Title: Lipids of bovine dominant-follicle fluid (negative-ion mode)

Fluid was aspirated after slaughter from the dominant ovarian follicle of cows. Before sampling, a hormonal protocol produced either high or low circulating progesterone in early diestrus, and both groups are combined here. Negative-ion mode mainly captures free fatty acids and acidic or zwitterionic phospholipids and sphingolipids.

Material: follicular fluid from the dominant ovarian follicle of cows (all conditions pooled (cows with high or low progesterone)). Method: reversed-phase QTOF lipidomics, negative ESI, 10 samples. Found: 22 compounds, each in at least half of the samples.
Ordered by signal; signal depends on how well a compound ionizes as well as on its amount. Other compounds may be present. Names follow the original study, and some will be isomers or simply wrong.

• FA 18:1
• FA 18:2
• Palmitoleic acid
• PC 34:1
• FA 18:3
• Arachidonic acid
• FA 17:1
• Dihomo-gamma-linolenic acid
• FA 20:1
• FA 24:0
• EPA
• SM 36:2;O2
• Nervonic acid [detected in 9 of 10]
• FA 20:2 [detected in 9 of 10]
• DHA [detected in 9 of 10]
• Cer 34:1;O2
• Cer 41:1;O2 [detected in 9 of 10]
• PE 34:1 [detected in 9 of 10]
• SM 40:0;O2 [detected in 9 of 10]
• PE 36:2 [detected in 8 of 10]
• PE 38:4 [detected in 8 of 10]
• GlcCer 42:1;O2 [detected in 7 of 10]

Oleic acid (FA 18:1) dominates, followed by linoleic acid, palmitoleic acid and linolenic acid. Long-chain polyunsaturated fatty acids, including arachidonic acid, EPA and DHA, are detected at lower levels.